UBE2F (NEDD8-conjugating enzyme UBE2F), Homo sapiens

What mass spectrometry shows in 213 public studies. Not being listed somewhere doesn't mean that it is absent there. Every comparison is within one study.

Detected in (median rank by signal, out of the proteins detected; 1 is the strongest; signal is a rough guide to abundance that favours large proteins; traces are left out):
• myotubes; no. 1000 of 4800 (1 study)
• 2-cell embryo; no. 1200 of 6100 (1 study)
• germinal vesicle oocytes; no. 1300 of 6000 (1 study)
• blastocyst; no. 1600 of 5800 (1 study)
• blood; no. 1600 of 3400 (1 study)
• motor cortex; no. 1500 of 3000 (1 study)
• mobilized peripheral blood CD34+ cells; no. 2600 of 8300 (1 study)
• iPSC-derived macrophages; no. 2700 of 9100 (1 study)
• cultured breast cell line; no. 2700 of 6900 (1 study)
• hematopoietic stem cells; no. 1900 of 3500 (1 study)
• neutrophils; no. 2000 of 3800 (2 studies, 1600 to 2400)
• platelets; no. 2000 of 3500 (3 studies, 1000 to 2400)
• monocyte-derived mature dendritic cells; no. 2100 of 3900 (1 study)
• mature monocyte-derived dendritic cells; no. 2100 of 3800 (1 study)
• SiHa cells (Homo sapiens with Human papillomavirus type 16); no. 2100 of 3900 (1 study)
• leukemic stem/progenitor cells; no. 3000 of 7800 (1 study)
• GP2d cells; no. 2800 of 6700 (1 study)
• blood platelets; no. 2200 of 4100 (1 study)
• entorhinal cortex; no. 2400 of 4800 (1 study)
• monocyte-derived mature dendritic cells (Homo sapiens with Human alphaherpesvirus 1); no. 2200 of 3900 (1 study)
• head and neck squamous cell carcinoma tumor; no. 3400 of 9200 (1 study)
• differentiated neural progenitor cells; no. 2700 of 5900 (1 study)
• white matter; no. 3000 of 6900 (1 study)
• mature monocyte-derived dendritic cells (Homo sapiens with human herpesvirus 1); no. 2200 of 3800 (1 study)
• mature monocyte-derived dendritic cells (Homo sapiens with human herpesvirus 2); no. 2200 of 3800 (1 study)
• peripheral blood mononuclear cells; no. 3000 of 6500 (2 studies, 2400 to 3600)
• glioblastoma cells; no. 3500 of 8700 (2 studies, 2200 to 4800)
• bronchial epithelial cells; no. 2800 of 5500 (1 study)
• monocyte-derived mature dendritic cells (Homo sapiens with Human alphaherpesvirus 2); no. 2400 of 3900 (1 study)
• pancreatic neuroendocrine neoplasm; no. 3200 of 7000 (1 study)
• SEM cells; no. 3500 of 8100 (1 study)
• MD55A3 cells; no. 3400 of 7700 (1 study)
• monocyte-derived macrophages; no. 3000 of 5700 (2 studies, 2500 to 3500)
• MEG-01 cells; no. 3400 of 7300 (2 studies, 2700 to 4100)
• hippocampus; no. 2900 of 5300 (1 study)
• fibroblasts (Homo sapiens with Murine respirovirus); no. 3500 of 7300 (1 study)
• CA1 region of hippocampus; no. 3000 of 5300 (1 study)
• OV81.2 cells; no. 3500 of 7200 (1 study)
• LGG275 astrocytoma cells; no. 3000 of 5300 (1 study)
• left ventricle; no. 3200 of 6100 (2 studies, 3200 to 3300)
• HFFF2 cells; no. 3400 of 6700 (1 study)
• Jurkat cells; no. 3400 of 6700 (10 studies, middle half 3300 to 3900)
• iPSC-derived neuronal cells; no. 3700 of 7600 (1 study)
• SW1990 cells; no. 3500 of 7000 (1 study)
• left atrium; no. 3100 of 5300 (1 study)
• GSC456 glioblastoma stem cells; no. 3500 of 7000 (1 study)
• perirhinal cortex; no. 3000 of 4900 (1 study)
• naive T cells; no. 3100 of 5400 (1 study)
• blood neutrophils; no. 2800 of 4400 (2 studies, 2800 to 2900)
• synovial fibroblasts; no. 3300 of 6000 (1 study)
• iPSC-derived astrocytes (Homo sapiens with JC polyomavirus); no. 3800 of 7600 (1 study)
• HepG2 cells; no. 3800 of 7600 (6 studies, 1200 to 5300)
• memory T cells; no. 3300 of 5500 (1 study)
• cerebral cortex; no. 3300 of 5600 (3 studies, 3100 to 4700)
• right atrium; no. 3200 of 5200 (2 studies, 3100 to 3300)
• bone marrow mesenchymal stromal cells; no. 3400 of 5800 (1 study)
• A375 cells; no. 4000 of 8100 (3 studies, 840 to 5500)
• neural progenitor cells; no. 3700 of 6700 (2 studies, 3400 to 3900)
• urothelial cells; no. 3900 of 7500 (1 study)
• HFFF2 cells (Homo sapiens with Human betaherpesvirus 5); no. 3700 of 6800 (1 study)
• SH-SY5Y cells; no. 4200 of 8400 (4 studies, 3500 to 5200)
• neurons; no. 3400 of 5800 (1 study)
• SK-N-BE(2) cells; no. 4000 of 7600 (1 study)
• OECM-1 cells; no. 3700 of 6700 (1 study)
• bronchial epithelial cells (Homo sapiens with Severe acute respiratory syndrome-related coronavirus); no. 3400 of 5400 (1 study)
• NT2-D1 cells; no. 3200 of 4800 (1 study)
• LS174T cells; no. 3600 of 6000 (1 study)
• urothelial cells (Homo sapiens with BK polyomavirus); no. 4000 of 7500 (1 study)
• double-positive cells; no. 3500 of 5800 (1 study)
• embryonic stem cells; no. 4400 of 9000 (3 studies, 3000 to 5600)
• iPSC-derived cardiomyocytes; no. 3800 of 6500 (3 studies, 2900 to 6700)
• cervical squamous cell carcinoma cells; no. 3700 of 6300 (1 study)
• intestinal organoid monolayers (Homo sapiens with microbial community); no. 3700 of 6300 (1 study)
• iPSC-derived neurons; no. 4000 of 7400 (2 studies, 3300 to 4700)
• SNU-C5 cells (Homo sapiens with Escherichia coli); no. 4500 of 9100 (1 study)
• tumor; no. 3800 of 6200 (1 study)
• iPSC-derived midbrain progenitor cells; no. 3900 of 6700 (1 study)
• K562 cells; no. 4000 of 7000 (10 studies, middle half 3400 to 4700)
• SNU-C5 cells; no. 4300 of 8000 (1 study)
• fibroblasts; no. 4000 of 7000 (2 studies, 3400 to 4600)
• bronchial epithelial cells (Homo sapiens with Severe acute respiratory syndrome coronavirus 2); no. 3500 of 5400 (1 study)
• CD34+ hematopoietic stem/progenitor cells; no. 4000 of 7000 (1 study)
• microglia; no. 4100 of 7200 (1 study)
• interventricular septum; no. 3600 of 5400 (1 study)
• TEX cells; no. 4000 of 6800 (1 study)
• HPAC cells; no. 3900 of 6100 (1 study)
• cardiac organoids; no. 4000 of 6600 (1 study)
• T-ALL cells; no. 4300 of 7500 (1 study)
• Merkel cell carcinoma xenograft tumor (Homo sapiens with Mus musculus); no. 5200 of 11000 (1 study)
• HAP1 cells; no. 4300 of 7600 (1 study)
• SW620 cells; no. 4400 of 7900 (1 study)
• skin organoid epidermis; no. 4200 of 7100 (1 study)
• cholangiocytes; no. 4300 of 7500 (1 study)
• melanoma cells; no. 4400 of 7400 (1 study)
• MCF7 and T47D cells; no. 4400 of 7400 (1 study)
• H460 cells; no. 4100 of 6500 (1 study)
• hESC-derived organoids; no. 4300 of 7200 (1 study)
• iPSC-derived myoblasts; no. 3900 of 5700 (1 study)
• sperm; no. 4200 of 6800 (2 studies, 2900 to 5600)
• intestinal organoid monolayers; no. 4100 of 6300 (1 study)
• articular chondrocytes; no. 4400 of 7200 (1 study)
• SW480 cells; no. 4700 of 8200 (2 studies, 4600 to 4900)
• HUVEC; no. 4500 of 7500 (2 studies, 3400 to 5700)
• iPSC-derived dopaminergic neurons; no. 4900 of 8800 (1 study)
• NCI-H1568 cells; no. 4500 of 7200 (1 study)
• HFFF-TERT fibroblasts (Homo sapiens with human cytomegalovirus); no. 4500 of 7300 (1 study)
• HFFF-TERT fibroblasts (Homo sapiens with Human betaherpesvirus 5); no. 4700 of 7800 (1 study)
• retinal pigment epithelium; no. 4500 of 7100 (1 study)
• EBC-1 cells; no. 4500 of 7100 (1 study)
• fibroblasts (Homo sapiens with human cytomegalovirus); no. 4400 of 6600 (1 study)
• NCI-H929 cells; no. 5000 of 8500 (1 study)
• choroid plexus organoids; no. 4300 of 6300 (1 study)
• mesangial cells; no. 4500 of 6800 (1 study)
• kidney endothelial cells; no. 5000 of 8500 (1 study)
• U2OS cells; no. 4800 of 7500 (2 studies, 4200 to 5300)
• HEK293T cells; no. 5000 of 8300 (4 studies, 3400 to 7000)
• LS180 cells; no. 5800 of 11000 (1 study)
• cardiac endothelial cells; no. 5100 of 8400 (1 study)
• colon organoids; no. 4600 of 6800 (1 study)
• MDA-MB-468 cells; no. 5800 of 11000 (1 study)
• lung endothelial cells; no. 5100 of 8500 (1 study)
• ovarian tumor; no. 5200 of 8900 (1 study)
• iPSC-derived microglia; no. 4600 of 6700 (2 studies, 4300 to 4900)
• LNCaP cells; no. 4500 of 6600 (3 studies, 3400 to 5200)
• synovial membrane; no. 4700 of 7000 (1 study)
• A549 cells; no. 5000 of 7900 (3 studies, 4700 to 5100)
• RC-K8 cells; no. 5000 of 7800 (1 study)
• A2780 cells; no. 4800 of 7300 (1 study)
• KBM-7 cells; no. 4900 of 7500 (1 study)
• MDA-MB-231 cells; no. 5000 of 7800 (4 studies, 2700 to 6400)
• blood outgrowth endothelial cells; no. 5200 of 8300 (1 study)
• MV4-11 cells; no. 4900 of 7400 (1 study)
• MCF7 cells; no. 4800 of 7000 (4 studies, 4300 to 5600)
• PANC-1 cells; no. 5200 of 8200 (2 studies, 5000 to 5400)
• liver endothelial cells; no. 5300 of 8400 (1 study)
• D283 Med cells; no. 5600 of 9600 (1 study)
• RKO cells; no. 4900 of 7300 (1 study)
• prefrontal cortex; no. 5300 of 8500 (1 study)
• SK-MEL-28 cells; no. 6000 of 11000 (1 study)
• HMy2.C1R cells; no. 5100 of 7700 (1 study)
• JJN-3 cells; no. 5400 of 8400 (1 study)
• HEK293 cells; no. 5200 of 8000 (6 studies, 3600 to 6700)
• renal proximal tubular epithelial cells (Homo sapiens with BK polyomavirus); no. 5100 of 7500 (1 study)
• BT-20 cells; no. 5300 of 8100 (1 study)
• PC-3 cells; no. 5400 of 8300 (2 studies, 5300 to 5400)
• prostate cancer cells; no. 5800 of 9600 (1 study)
• renal proximal tubular epithelial cells; no. 5200 of 7500 (1 study)
• induced pluripotent stem cells; no. 5400 of 8000 (6 studies, 2000 to 6200)
• mesenchymal stem cells; no. 5200 of 7500 (1 study)
• iPSC-derived neural cells; no. 5500 of 8300 (1 study)
• foreskin fibroblasts; no. 5700 of 9000 (1 study)
• endothelial colony forming cells; no. 5500 of 8300 (1 study)
• aortic endothelial cells; no. 5600 of 8600 (1 study)
• brain endothelial cells; no. 5600 of 8500 (1 study)
• HCT116 cells; no. 5600 of 8400 (4 studies, 3800 to 6500)
• iPSC-derived retinal pigment epithelium; no. 5300 of 7600 (1 study)
• lymphoma cell lines; no. 5800 of 9100 (1 study)
• colorectal tumor; no. 6100 of 10000 (1 study)
• Huh7 cells; no. 6100 of 9800 (3 studies, 4800 to 7500)
• induced neurons; no. 5800 of 8700 (2 studies, 5100 to 6400)
• A549 cells (Homo sapiens with Influenza A virus); no. 5800 of 8600 (1 study)
• HaCaT cells; no. 5800 of 8400 (1 study)
• lentoid bodies; no. 6000 of 8700 (1 study)
• embryoid bodies; no. 6300 of 9500 (1 study)
• SW1463 cells; no. 6000 of 8600 (1 study)
• HT-1080 cells; no. 6100 of 8900 (1 study)
• kidney tubular epithelial cells; no. 6300 of 9200 (1 study)
• 1321N1 cells; no. 7300 of 11000 (1 study)

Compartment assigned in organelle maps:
• cytosol; NCI-H2009 cells, HEK293 cells, SGBS adipocytes, SGBS preadipocytes, A549 cells

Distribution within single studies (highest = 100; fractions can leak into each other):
• haematopoietic and lymphoid cancer cell lines 100, pleura cancer cell lines 67, large intestine cancer cell lines 64, prostate cancer cell lines 59, down to biliary tract cancer cell lines 26
• BT-549 cells 100, HCC1569 cells 78, SK-BR-3 cells 69, HCC1954 cells 65, down to HCC1937 cells 44
• TALL-104 cells 100, MOLT-16 cells 72, Kasumi-10 cells 64, TMD5 cells 58, down to MHH-CALL-3 cells 15
• HuH-6 cells 100, HepG2 cells 57, SNU-182 cells 52, PLC/PRF/5 cells 48, down to HLE cells 19
• Jurkat cells 100, K562 cells 74, LNCaP cells 42, HepG2 cells 30, down to U2OS cells 10
• Huh-6 cells 100, HepG2 cells 57, SNU-182 cells 52, PLC/PRF/5 cells 48, down to PH5CM-LTb1 cells 10

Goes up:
• human 22Rv1 prostate cancer cells vs human RWPE-1 benign prostate epithelial cells | 22Rv1 prostate cancer cells vs benign RWPE-1 cells, both in MEM | 2.4x (n=3)
• human A549-ACE2 cells | DZNep vs vehicle, mock-infected | 1.9x (n=4)
• human ASC/TERT1 adipose-derived mesenchymal stem cells carrying an empty vector | osteogenic induction for 14 days vs growth medium (day 0), mock control cells | 1.7x (n=3)
• adipocytes differentiated in culture from stromal vascular fraction cells of human subcutaneous adipose tissue | rosiglitazone vs solvent control | 2.4x (n=7)
• human HCC827 lung adenocarcinoma cells | gefitinib-resistant HCC827/GR vs parental HCC827 | 1.7x (n=3)
• human HEK293T cells | chronic heat stress 39 °C for 4 days vs 37 °C, Hsp90α knockout | 1.6x (n=3)
• human HEK293T cells | chronic heat stress 39 °C for 4 days vs 37 °C, Hsp90β knockout | 1.6x (n=3)
• proliferative early-passage human IMR90 lung fibroblasts | hydrogen peroxide (2 h, lysed 24 h later) vs untreated | 1.5x (n=3)
• H9 human embryonic stem cells differentiating into induced neurons by NGN2 induction | day 4 vs day 0 of neuronal differentiation | 1.6x (n=2)
• H9 human embryonic stem cells differentiating into induced neurons by NGN2 induction | day 6 vs day 0 of neuronal differentiation | 1.6x (n=2)
• H9 human embryonic stem cells differentiating into induced neurons by NGN2 induction | day 8 vs day 0 of neuronal differentiation | 1.4x (n=2)
• H9 human embryonic stem cells differentiating into induced neurons by NGN2 induction | day 10 vs day 0 of neuronal differentiation | 1.5x (n=2)
• H9 human embryonic stem cells differentiating into induced neurons by NGN2 induction | day 12 vs day 0 of neuronal differentiation | 1.6x (n=2)
• human iPSC-derived cardiomyocytes | day 60 vs day 5 of maturation, cTnC D65A mutant | 2.5x (n=3)
• human induced pluripotent stem cells differentiated into keratinocytes in culture | passage 0 vs day 17 of differentiation | 1.6x (n=5)
• human KOLF2.1J iPSCs differentiated into neurons in culture | day 28 of neuronal differentiation vs undifferentiated iPSCs | 1.7x (n=5)
• human K562 cells with SNORD91A gene inactivated | PMA vs untreated, in SNORD91A-inactivated cells | quantified only in SNORD91A KO PMA (n=4)
• human K562 chronic myeloid leukemia cells and their imatinib-resistant derivative ImR | imatinib-resistant ImR vs parental K562, both drug-free | 2.9x (n=4)
• immortalized human KM155C25 skeletal muscle satellite cells | differentiation day 4 (96 h) vs proliferating myoblasts (day -1) | 1.5x (n=3)
• human LNCaP prostate cancer cells vs human RWPE-1 benign prostate epithelial cells | LNCaP prostate cancer cells vs benign RWPE-1 cells, both in MEM | 1.9x (n=3)
• human MCF7 breast cancer cells | long-term estrogen-deprived (LTED) vs parental, both serum-starved and unstimulated | 1.6x (n=3)
• WHO grade I meningioma tumour tissue from patients | formalin-fixed paraffin-embedded vs fresh frozen preservation | 2.1x (n=8)
• human PaTu-8902 pancreatic cancer cells | 5 uM brequinar (7 days) vs DMSO | 1.5x (n=3)
• human PC3 prostate cancer cells vs human RWPE-1 benign prostate epithelial cells | PC3 prostate cancer cells vs benign RWPE-1 cells, both in MEM | 1.6x (n=3)
• human ReNcell neural stem cells differentiated into neurons | day 18 vs day 0 of neuronal induction, 2D culture | 1.5x (n=2)
• in vitro differentiated human SGBS adipocytes | 10 µM TBBPS vs DMSO (8 days) | 1.7x (n=4)
• human SH-SY5Y neuroblastoma cells | differentiated vs undifferentiated, wild type | 1.6x (n=3)
• human naive pluripotent stem cells differentiated in 2D culture toward trophectoderm | 2% DMSO vs N2B27 medium without DMSO | 1.7x
• human WI-38 fibroblast cells | aging vs control | 1.9x

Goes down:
• primary B cells isolated from human peripheral blood and cultured | EBV infection (4 days) vs uninfected | 1.5x (n=3)
• primary normal human bronchial epithelial cells (NHBE) grown in culture | SARS-CoV infection vs mock, both vehicle-treated | 1.6x (n=6)
• primary normal human bronchial epithelial cells (NHBE) grown in culture | SARS-CoV-2 infection vs mock, both vehicle-treated | 2.1x (n=6)
• human Ff-I01 iPSCs differentiated into hepatocyte-like cells in 2D culture | day 11 of differentiation vs day 0 iPSCs | 1.4x (n=3)
• human K029A melanoma cells | chronic BRAF-inhibitor resistant vs parental, both DMSO-treated | 1.5x (n=3)
• human K029A melanoma cells | pitavastatin plus GGPP vs pitavastatin alone, in BRAF-inhibitor resistant cells | 1.3x (n=3)
• human LNCaP cells | compound T (48 h) vs DMSO | 1.8x (n=3)
• primary human myotubes differentiated in culture from skeletal muscle myoblasts in serum-free medium | IGF1 supplementation vs none, day 3 of differentiation | 1.9x (n=4)
• primary human myotubes differentiated in culture from skeletal muscle myoblasts in serum-free medium | IGF1 supplementation vs none, day 5 of differentiation | 2x (n=4)
• primary human myotubes differentiated in culture from skeletal muscle myoblasts in serum-free medium | IGF1 supplementation vs none, day 7 of differentiation | 2.3x (n=4)
• primary human myotubes differentiated in culture from skeletal muscle myoblasts in serum-free medium | IGF1 supplementation vs none, day 8 of differentiation | 2.1x (n=4); this study has 3 more such comparisons
• PMA-differentiated human THP-1 macrophages | MVA infection (12 h) vs mock-infected (12 h) | 1.3x (n=2)
• PMA-differentiated human THP-1 macrophages | MVA infection with cytosine arabinoside (12 h) vs mock-infected (12 h) | 1.4x (n=2)

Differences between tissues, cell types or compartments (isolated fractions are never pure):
• Homo sapiens CD4+ T cells | nucleus vs cytosol, resting cells | 5.3x lower (n=3)
• Homo sapiens CD4+ T cells | membrane/organelle fraction vs cytosol, resting cells | 3.2x lower (n=3)
• Homo sapiens | HepG2 cells vs PH5CH hepatocytes | 2.9x higher (n=3)

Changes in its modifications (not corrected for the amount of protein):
• S26 phosphorylation (Q969M7): human RPE1 epithelial cells | DYRK1B-SFB overexpression (doxycycline, 36 h) vs DYRK1B control line | 1.8x higher (n=2)